**Macaca mulatta GNB2 Guanine nucleotide-binding protein G(I)/G(S)/G(T) subunit beta-2**

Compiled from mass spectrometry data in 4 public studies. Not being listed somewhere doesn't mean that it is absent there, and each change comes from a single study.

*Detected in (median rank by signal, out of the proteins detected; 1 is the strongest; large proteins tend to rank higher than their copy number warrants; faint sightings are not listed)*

frontal pole [#14 of 6000 (1 study)]
supramarginal gyrus [#18 of 6200 (1 study)]
superior temporal gyrus [#18 of 6000 (1 study)]
hypothalamus [#19 of 6100 (1 study)]
hippocampus [#50 of 5800 (1 study)]
pituitary gland [#79 of 7200 (1 study)]
fallopian tube [#120 of 6400 (1 study)]
ovary [#110 of 4400 (1 study)]
spleen [#140 of 6400 (1 study)]
uterus [#120 of 4800 (1 study)]
lung [#220 of 6200 (1 study)]
thymus [#270 of 6800 (1 study)]
femoral artery [#210 of 3500 (1 study)]
duodenum [#280 of 5900 (1 study)]
adrenal gland [#370 of 7100 (1 study)]
carotid artery [#290 of 4500 (1 study)]
cecum [#380 of 6500 (1 study)]
femoral vein [#270 of 3300 (1 study)]
aortic arch [#340 of 4800 (1 study)]
thyroid gland [#350 of 5000 (1 study)]
ileocecum [#370 of 5300 (1 study)]
liver [#400 of 4900 (1 study)]
stomach [#470 of 6600 (1 study)]
pancreas [#550 of 5300 (1 study)]
kidney [#600 of 5900 (1 study)]
facial skin [#580 of 3400 (1 study)]
skin of back [#830 of 5300 (1 study)]
dorsolateral prefrontal cortex [#480 of 1100 (1 study)]
primary visual cortex [#560 of 1200 (1 study)]
entorhinal cortex [#660 of 1300 (1 study)]
seminal plasma [#840 of 1600 (1 study)]

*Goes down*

gestation day 110 vs day 85 [albumin-depleted amniotic fluid from pregnant rhesus macaques]: 1.5x (n=7)
gestation day 135 vs day 85 [albumin-depleted amniotic fluid from pregnant rhesus macaques]: 2.3x (n=7)